## GPX2 – Glutathione peroxidase-like peroxiredoxin 2 in Saccharomyces cerevisiae [P38143]

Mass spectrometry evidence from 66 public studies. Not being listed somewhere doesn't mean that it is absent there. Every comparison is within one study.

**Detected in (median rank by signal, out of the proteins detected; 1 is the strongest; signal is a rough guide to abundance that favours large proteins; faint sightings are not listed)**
* cultured cells; no. 870 of 3100 (61 studies, middle half 640 to 1300)

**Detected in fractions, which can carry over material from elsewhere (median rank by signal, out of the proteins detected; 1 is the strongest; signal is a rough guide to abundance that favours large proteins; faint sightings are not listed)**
* cultured cells, soluble fraction; no. 330 of 2700 (1 study)
* cultured cells, crude membranes; no. 600 of 3500 (1 study)
* cultured cells, mitochondria; no. 650 of 4100 (1 study)
* cultured cells, 12,000 g pellet; no. 1100 of 3600 (1 study)

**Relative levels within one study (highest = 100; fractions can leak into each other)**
* fractions of cultured cells: crude membranes 100, whole 46, ER membranes, Rtn1 immunoisolation 26, carbonate-washed membranes 20
* fractions of cultured cells: 30 kDa filter retentate 100, 50 kDa filter retentate 16, 100 kDa filter retentate 11
* fractions of cultured cells: 12,000 g pellet 100, 6,000 g pellet 79, 3,000 g pellet 59, 24,000 g pellet 55, down to 78,000 g pellet 6

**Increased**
* nitrogen limitation (C/N 50) vs carbon limitation, in Saccharomyces cerevisiae chemostat cultures at dilution rate 0.2 per hour: 1.4-fold (n=2)
* 2 h recovery vs YPE growth, wild type, in Saccharomyces cerevisiae cells: 1.7-fold (n=3)
* spe1 deletion vs wild type, both under 6 h nitrogen starvation, in Saccharomyces cerevisiae BY4741 yeast cells: 2.5-fold (n=4)
* PMR1 deletion vs wild type, in Saccharomyces cerevisiae cells grown on synthetic minimal glucose medium for 24 h: 1.4-fold (n=3)
* H2O2 (0.4 mM, 1 h) vs unstressed, wild-type strain, in Saccharomyces cerevisiae wild-type BY4742 cells grown in SCD medium: 3.5-fold (n=4)
* H2O2 (0.4 mM, 1 h) vs unstressed, eIF4G1-only strain, in Saccharomyces cerevisiae homogenic eIF4G1-only strain cells grown in SCD medium: 3.4-fold (n=4)
* H2O2 (0.4 mM, 1 h) vs unstressed, eIF4G2-only strain, in Saccharomyces cerevisiae homogenic eIF4G2-only strain cells grown in SCD medium: 3.3-fold (n=3)
* 8 mM DTT (2 h) vs untreated, in whole-cell homogenate of Saccharomyces cerevisiae (strain SSY122) cells grown in SCD medium: 1.8-fold (n=3)
* 2 ug/ml tunicamycin (3 h) vs untreated, in whole-cell homogenate of Saccharomyces cerevisiae (strain SSY122) cells grown in SCD medium: 1.6-fold (n=3)

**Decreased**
* rpn4 deletion vs wild type, both untreated, in wild-type Saccharomyces cerevisiae cells grown in SCD medium: 1.6-fold (n=4)
* 42 °C for 30 min then recovery at 25 °C vs 25 °C, in soluble fraction of Saccharomyces cerevisiae cultures: 1.7-fold (n=3)
* two-compartment scale-down system with glucose gradients vs single well-mixed chemostat, in glucose-limited chemostat cultures of Saccharomyces cerevisiae CEN.PK113-7D: 2.1-fold (n=18)
* 41°C for 4 h vs 25°C, in wild-type, in Saccharomyces cerevisiae BY4741 cells grown in YPD: 3.5-fold (n=3)
* ethanol vs glucose as carbon source, wild type, in Saccharomyces cerevisiae cells: 5.5-fold (n=4)
* oleate vs glucose as carbon source, in whole cells of Saccharomyces cerevisiae strain BY4741: 1.9-fold (n=4)
* 37 °C vs 23 °C in wild type, in mitochondria isolated from Saccharomyces cerevisiae YPH499 cells: 1.6-fold (n=4)